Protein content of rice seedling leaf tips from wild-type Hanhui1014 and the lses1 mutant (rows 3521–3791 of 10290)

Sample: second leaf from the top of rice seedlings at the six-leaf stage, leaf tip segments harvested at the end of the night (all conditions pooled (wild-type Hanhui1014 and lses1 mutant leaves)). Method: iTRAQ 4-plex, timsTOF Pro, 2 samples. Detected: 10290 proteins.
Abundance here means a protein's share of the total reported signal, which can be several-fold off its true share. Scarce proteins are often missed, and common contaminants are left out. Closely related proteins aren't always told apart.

rank,id,description,share (ppm)
3521,A0A0E0GDB1,Methionine aminopeptidase,44
3522,OsI_09032,Methionine aminopeptidase,44
3523,A0A0E0GDB0,Peptidase M24 domain-containing protein,44
3524,A0A0E0GDA9,Peptidase M24 domain-containing protein,44
3525,Os02g0761700,Os02g0761700 protein,44
3526,OsJ_08477,Methionine aminopeptidase,44
3527,A0A0E0HS69,FAD-binding PCMH-type domain-containing protein,44
3528,OsI_30530,Uncharacterized protein,44
3529,kr1,Kelch repeat containing protein,44
3530,OJ1695_A02.17,Putative D-protein,44
3531,A0A0E0IGS4,Nitrile-specifier protein 5,44
3532,A0A0E0HMR2,GRAM domain-containing protein,43
3533,P0644A02.13,Putative ABA-responsive protein,43
3534,OsI_22175,GRAM domain-containing protein,43
3535,OsJ_10899,HP domain-containing protein,43
3536,A0A0E0G1Q4,Gelsolin-like domain-containing protein,43
3537,A0A0E0G1Q8,HP domain-containing protein,43
3538,A0A0E0G1Q5,HP domain-containing protein,43
3539,OsI_11627,HP domain-containing protein,43
3540,A0A0E0G1Q7,HP domain-containing protein,43
3541,VLN2,Villin-2,43
3542,LOC_Os03g24220,Villin-3 putative expressed,43
3543,A0A0E0I789,Gfo/Idh/MocA-like oxidoreductase N-terminal domain-containing protein,43
3544,OsI_38087,Uncharacterized protein,43
3545,A0A0E0GX81,Pyruvate dehydrogenase E1 component subunit alpha,43
3546,Os04g0119400,"Pyruvate dehydrogenase E1 component subunit alpha-3, chloroplastic",43
3547,OsI_14647,Pyruvate dehydrogenase E1 component subunit alpha,43
3548,OsI_34513,Uncharacterized protein,43
3549,A0A0E0IVU0,Ubiquitin-like domain-containing protein,43
3550,Os06g0472000,Peptide-methionine (R)-S-oxide reductase,43
3551,MSRB1,"Peptide methionine sulfoxide reductase B1, chloroplastic",43
3552,OsI_22943,Peptide-methionine (R)-S-oxide reductase,43
3553,A0A0E0IL44,SAM-dependent MTase RsmB/NOP-type domain-containing protein,43
3554,OsI_26968,Uncharacterized protein,43
3555,Os03g0856500,Os03g0856500 protein,43
3556,OsJ_13433,Sigma 54 modulation/S30EA ribosomal protein C-terminal domain-containing protein,43
3557,OsI_14401,Sigma 54 modulation/S30EA ribosomal protein C-terminal domain-containing protein,43
3558,OsI_14096,ADF-H domain-containing protein,43
3559,A0A0E0GVN6,ADF-H domain-containing protein,43
3560,ADF3,Actin-depolymerizing factor 3,43
3561,A0A0E0HAJ1,Malic enzyme,43
3562,Os05g0186300,Malic enzyme,43
3563,OsJ_17383,Malic enzyme,43
3564,OsI_18741,Malic enzyme,43
3565,OsI_35242,Uncharacterized protein,43
3566,Act,Actin,43
3567,A0A0E0IYI4,Actin,43
3568,A0A0E0GME9,Beta-amylase,43
3569,OsI_11571,Beta-amylase,43
3570,Os03g0351300,Beta-amylase,43
3571,Os05g0108800,Cytochrome b5,43
3572,OsI_18149,Cytochrome b5 heme-binding domain-containing protein,43
3573,I3QD60,Cytochrome b5 protein,43
3574,A0A0E0H8G5,Cytochrome b5 heme-binding domain-containing protein,43
3575,OsI_00710,Fe2OG dioxygenase domain-containing protein,43
3576,Os01g0188100,Os01g0188100 protein,43
3577,OsJ_00688,Fe2OG dioxygenase domain-containing protein,43
3578,OsI_33888,acetyl-CoA C-acyltransferase,43
3579,A0A0E0ISX2,acetyl-CoA C-acyltransferase,43
3580,OSJNBa0079A21.4,OSJNBa0079A21.4 protein,43
3581,OSIGBa0101C23.4,OSIGBa0101C23.4 protein,43
3582,A0A0E0H3U0,Uncharacterized protein,43
3583,OsI_16859,Uncharacterized protein,43
3584,OSJNBb0038F03.15,OSJNBb0038F03.15 protein,43
3585,OsJ_26892,GMP synthase [glutamine-hydrolyzing],43
3586,A0A0E0IAA9,GMP synthase [glutamine-hydrolyzing],43
3587,OJ1136_A10.112,Os08g0326600 protein,43
3588,Os03g0596900,Expressed protein,42
3589,OSJNBa0087M10.17,DEK-C domain-containing protein,42
3590,OsI_05495,beta-fructofuranosidase,42
3591,A0A0E0FZX6,beta-fructofuranosidase,42
3592,Os02g0106100,Os02g0106100 protein,42
3593,OsJ_21455,Dihydrolipoamide acetyltransferase component of pyruvate dehydrogenase complex,42
3594,OsI_23094,Dihydrolipoamide acetyltransferase component of pyruvate dehydrogenase complex,42
3595,Os06g0499900,Acetyltransferase component of pyruvate dehydrogenase complex,42
3596,atpE,ATP synthase epsilon chain chloroplastic,42
3597,OSJNBb0075K12.37,Putative atpE,42
3598,OsRPN8,26S proteasome regulatory particle non-ATPase subunit8,42
3599,OsJ_16505,MPN domain-containing protein,42
3600,OsI_17784,MPN domain-containing protein,42
3601,A0A0E0H718,MPN domain-containing protein,42
3602,A0A0E0INI8,Transmembrane 9 superfamily member,42
3603,OsI_32361,Transmembrane 9 superfamily member,42
3604,OsI_00269,Major facilitator superfamily (MFS) profile domain-containing protein,42
3605,A0A0E0FFU0,Major facilitator superfamily (MFS) profile domain-containing protein,42
3606,A0A0E0GC74,Uncharacterized protein,42
3607,Os02g0717300,Os02g0717300 protein,42
3608,OsI_08700,Uncharacterized protein,42
3609,A0A0E0HAQ9,ABC transporter C family member 13,42
3610,OsJ_14218,Uncharacterized protein,42
3611,OSIGBa0096F13.8,OSIGBa0096F13.8 protein,42
3612,Os04g0306750,Os04g0306750 protein,42
3613,A0A0E0GGS7,(RAP Annotation release2) Galactose-binding like domain containing protein,42
3614,OsI_10013,Uncharacterized protein,42
3615,A0A0E0GGS6,Uncharacterized protein,42
3616,A0A0E0FS04,Phospholipase A1,42
3617,OsI_03470,Phospholipase A1-II 5,42
3618,Os01g0235100,Os01g0235100 protein,42
3619,A0A0E0G839,L-ascorbate peroxidase,42
3620,APX8,"Probable L-ascorbate peroxidase 8, chloroplastic",42
3621,OsJ_07113,L-ascorbate peroxidase,42
3622,OsI_13219,Uncharacterized protein,42
3623,A0A0E0GSK3,Uncharacterized protein,42
3624,Os03g0708400,Expressed protein,42
3625,A0A0E0HKJ4,CAF17 C-terminal domain-containing protein,42
3626,Os06g0134800,Glycine cleavage T protein-like,42
3627,OsI_03049,Uncharacterized protein,42
3628,BASS2,"Probable sodium/metabolite cotransporter BASS2, chloroplastic",42
3629,A0A0E0FQ69,Uncharacterized protein,42
3630,OsI_029135,Proteasome subunit alpha type-7-A,42
3631,A0A0E0IFH5,Proteasome endopeptidase complex,42
3632,Os08g0548900,Proteasome subunit alpha type-7-A,42
3633,OsI_30159,Proteasome subunit alpha type,42
3634,OsI_08701,Clustered mitochondria protein homolog,42
3635,A0A0E0GC75,Clu domain-containing protein,42
3636,A0A0E0HE93,"50S ribosomal protein L14, chloroplastic",42
3637,OsI_02555,Serine aminopeptidase S33 domain-containing protein,42
3638,A0A0E0FNH8,Serine aminopeptidase S33 domain-containing protein,42
3639,A0A0E0HAE2,Uncharacterized protein,42
3640,OsI_18700,Uncharacterized protein,42
3641,Os03g0252100,Os03g0252100 protein,41
3642,A0A0E0GJU0,Alpha/beta hydrolase fold-3 domain-containing protein,41
3643,LOC_Os03g14730,Esterase putative expressed,41
3644,A0A0E0IK36,Uncharacterized protein,41
3645,PEX11-1,Peroxisomal membrane protein 11-1,41
3646,OsI_09743,Uncharacterized protein,41
3647,EIF6,Eukaryotic translation initiation factor 6,41
3648,OJ1340_C08.131,Eukaryotic translation initiation factor 6,41
3649,A0A0E0HN86,DNA polymerase lambda,41
3650,Os06g0237300,Os06g0237300 protein,41
3651,Os04g0501000,Os04g0501000 protein,41
3652,A0A0E0FLC8,Large ribosomal subunit protein uL23 N-terminal domain-containing protein,41
3653,H0311C03.2,H0311C03.2 protein,41
3654,A0A0E0H2S7,Large ribosomal subunit protein uL23 N-terminal domain-containing protein,41
3655,OsI_16517,Large ribosomal subunit protein uL23 N-terminal domain-containing protein,41
3656,Os01g0348700,Os01g0348700 protein,41
3657,OsI_16522,Large ribosomal subunit protein uL23 N-terminal domain-containing protein,41
3658,OsI_01816,Large ribosomal subunit protein uL23 N-terminal domain-containing protein,41
3659,OSJNBa0029H02.21,OSJNBa0029H02.21 protein,41
3660,GSTZ5,Protein IN2-1 homolog B,41
3661,H0502B11.12,H0502B11.12 protein,41
3662,Os04g0405600,Os04g0405600 protein,41
3663,OsI_15775,Uncharacterized protein,41
3664,Os02g0639900,"Thioredoxin M1, chloroplastic",41
3665,A0A0E0GA98,Thioredoxin domain-containing protein,41
3666,OsI_08226,Thioredoxin domain-containing protein,41
3667,A0A0E0IFW1,C2 domain-containing protein,41
3668,Os08g0562600,Os08g0562600 protein,41
3669,A0A0E0GMI2,DUF1618 domain-containing protein,41
3670,OsI_11599,DUF1618 domain-containing protein,41
3671,OsI_11154,Uncharacterized protein,41
3672,LOC_Os03g18550,Mitochondrial carrier protein expressed,41
3673,OsI_09255,Nudix hydrolase domain-containing protein,41
3674,Q40722,Ferredoxin,41
3675,OsI_20134,"Ferredoxin-1, chloroplastic",41
3676,Os05g0443500,Ferredoxin,41
3677,A0A0E0HF68,Ferredoxin,41
3678,OsJ_18712,"Ferredoxin-1, chloroplastic",41
3679,A0A0E0GI41,Uncharacterized protein,41
3680,LOC_Os03g10370,Os03g0200800 protein,41
3681,OsI_10412,Uncharacterized protein,41
3682,OsJ_02899,Uncharacterized protein,41
3683,Os01g0660900,Os01g0660900 protein,41
3684,A0A0E0FQJ2,Uncharacterized protein,41
3685,OsI_03143,Uncharacterized protein,41
3686,OsJ_32527,Eukaryotic translation initiation factor 3 subunit B,41
3687,LOC_Os10g41960,Eukaryotic translation initiation factor 3 subunit B,41
3688,OsI_34716,Eukaryotic translation initiation factor 3 subunit B,41
3689,A0A0E0IWR8,Eukaryotic translation initiation factor 3 subunit B,41
3690,A0A0E0J7S3,Uncharacterized protein,41
3691,Os12g0198000,Expressed protein,41
3692,OsI_37775,Uncharacterized protein,41
3693,OsI_24995,Alpha/beta hydrolase fold-3 domain-containing protein,41
3694,Os08g0487800,Os08g0487800 protein,41
3695,OsI_29679,Histidine kinase/HSP90-like ATPase domain-containing protein,41
3696,OsJ_27736,Histidine kinase/HSP90-like ATPase domain-containing protein,41
3697,A0A0E0HIZ2,Glucose-1-phosphate adenylyltransferase,40
3698,AGPlar,Glucose-1-phosphate adenylyltransferase,40
3699,AGPL3,"Glucose-1-phosphate adenylyltransferase large subunit 3, chloroplastic/amyloplastic",40
3700,A0A0E0HIZ1,Glucose-1-phosphate adenylyltransferase,40
3701,Os08g0156700,Os08g0156700 protein,40
3702,OsI_27863,MSP domain-containing protein,40
3703,A0A0E0IJD8,Dihydrolipoamide acetyltransferase component of pyruvate dehydrogenase complex,40
3704,A0A0E0IJD9,Dihydrolipoamide acetyltransferase component of pyruvate dehydrogenase complex,40
3705,Os09g0408600,Dihydrolipoamide acetyltransferase component of pyruvate dehydrogenase complex,40
3706,A0A0E0IIE3,Chalcone-flavonone isomerase family protein,40
3707,P0644B06.24-2,Acetyltransferase component of pyruvate dehydrogenase complex,40
3708,OsI_21298,Acetyltransferase component of pyruvate dehydrogenase complex,40
3709,A0A0E0HJM8,Acetyltransferase component of pyruvate dehydrogenase complex,40
3710,Os04g0657300,OSJNBa0071I13.18 protein,40
3711,A0A0E0G8B6,Farnesyl pyrophosphate synthase,40
3712,OsI_17742,Uncharacterized protein,40
3713,Os01g0889800,Os01g0889800 protein,40
3714,B1099D03.45,Rhodanese domain-containing protein-like,40
3715,OsI_04733,Rhodanese domain-containing protein,40
3716,A0A0E0FWT4,Rhodanese domain-containing protein,40
3717,OsI_37706,Histone deacetylase,40
3718,HDAC10,"Histone deacetylase 10, chloroplastic",40
3719,A0A0E0ILW1,Histone deacetylase,40
3720,Os08g0252200,ATP-dependent Clp protease proteolytic subunit,40
3721,clpP,ATP-dependent Clp protease proteolytic subunit,40
3722,Q6E6T0,ATP-dependent Clp protease proteolytic subunit,40
3723,Os02g0109100,Diphosphomevalonate decarboxylase,40
3724,A0A0E0HUY2,RNA helicase,40
3725,A0A0E0HUY0,RNA helicase,40
3726,A0A0E0HUY1,RNA helicase,40
3727,Os06g0701100,Eukaryotic initiation factor 4A-1,40
3728,OsI_25945,Alpha/beta hydrolase fold-3 domain-containing protein,40
3729,Os09g0460500,Os09g0460500 protein,40
3730,OsI_09036,4-hydroxy-4-methyl-2-oxoglutarate aldolase,40
3731,Os02g0762100,4-hydroxy-4-methyl-2-oxoglutarate aldolase,40
3732,OsJ_08480,4-hydroxy-4-methyl-2-oxoglutarate aldolase,40
3733,A0A0E0GDB6,4-hydroxy-4-methyl-2-oxoglutarate aldolase,40
3734,A0A0E0GDB4,4-hydroxy-4-methyl-2-oxoglutarate aldolase,40
3735,A0A0E0GX70,Uncharacterized protein,40
3736,Os08g0282400,Os08g0282400 protein,40
3737,Os06g0538000,T-complex protein 1 subunit gamma,40
3738,OsI_23266,T-complex protein 1 subunit gamma,40
3739,A0A0E0HS29,T-complex protein 1 subunit gamma,40
3740,Os05g0155100,Cytoplasmic ribosomal protein L18,40
3741,OsI_18515,60S ribosomal protein l18,40
3742,A0A0E0H9T4,Large ribosomal subunit protein uL15/eL18 domain-containing protein,40
3743,OsI_02556,Serine aminopeptidase S33 domain-containing protein,40
3744,A0A0E0FNI0,Serine aminopeptidase S33 domain-containing protein,40
3745,A0A0E0HKA3,Uncharacterized protein,39
3746,Os06g0128300,Os06g0128300 protein,39
3747,A0A0E0FYD6,Tropinone reductase I,39
3748,OsI_05053,Uncharacterized protein,39
3749,OsI_17003,Glycosyltransferase,39
3750,Os04g0565400,Glycosyltransferase,39
3751,OSIGBa0158F05.7,Glycosyltransferase,39
3752,A0A0E0H4F4,Glycosyltransferase,39
3753,P0026H03.16-1,Os02g0198300 protein,39
3754,A0A0E0G3A9,ZAC,39
3755,EX2,"Protein EXECUTER 2, chloroplastic",39
3756,OsI_00074,Uncharacterized protein,39
3757,A0A0E0HPV2,Uncharacterized protein,39
3758,OsI_04123,Uncharacterized protein,39
3759,rps2,30S ribosomal protein S2 chloroplastic,39
3760,A0A0E0FYX0,D-ribulose kinase,39
3761,A0A0E0FJT7,RRM domain-containing protein,39
3762,A0A0E0IH19,60S ribosomal protein L17,39
3763,OsI_30588,60S ribosomal protein L17,39
3764,Os09g0258600,Os09g0258600 protein,39
3765,OsI_33478,methionine--tRNA ligase,39
3766,OSJNBa0050N08.15,Putative methionyl-tRNA synthetase,39
3767,A0A0E0IRV0,methionine--tRNA ligase,39
3768,LOC_Os10g26050,Methionyl-tRNA synthetase putative expressed,39
3769,OsJ_27281,Methyltransferase type 11 domain-containing protein,39
3770,Os08g0411200,Os08g0411200 protein,39
3771,P0702B09.41-2,Os01g0807900 protein,39
3772,OsI_04141,dihydropyrimidinase,39
3773,A0A0E0FUM6,dihydropyrimidinase,39
3774,P0702B09.41-1,Os01g0807900 protein,39
3775,A0A0E0IIP2,4-coumarate--CoA ligase,39
3776,OsJ_29182,4-coumarate--CoA ligase,39
3777,OSIGBa0128P10.3,OSIGBa0115M15.12 protein,39
3778,OsI_17291,Calcium-transporting ATPase,39
3779,ACA5,"Calcium-transporting ATPase 5, plasma membrane-type",39
3780,DXR,"1-deoxy-D-xylulose 5-phosphate reductoisomerase, chloroplastic",38
3781,A0A0E0FF26,1-deoxy-D-xylulose-5-phosphate reductoisomerase,38
3782,A0A0E0FZB9,Uncharacterized protein,38
3783,Os01g0966300,Os01g0966300 protein,38
3784,PNP1,"Probable polyribonucleotide nucleotidyltransferase 1, chloroplastic",38
3785,A0A0E0G226,Cytochrome P450,38
3786,OsI_06039,"Cytochrome P450 97B2, chloroplastic",38
3787,OsJ_05566,"Cytochrome P450 97B2, chloroplastic",38
3788,OSJNBa0073A21.8-1,Os02g0173100 protein,38
3789,W505ERIPDM,Putative enoyl-CoA hydratase,38
3790,A0A0E0GAJ8,Enoyl-CoA hydratase,38
3791,OsI_08315,Uncharacterized protein,38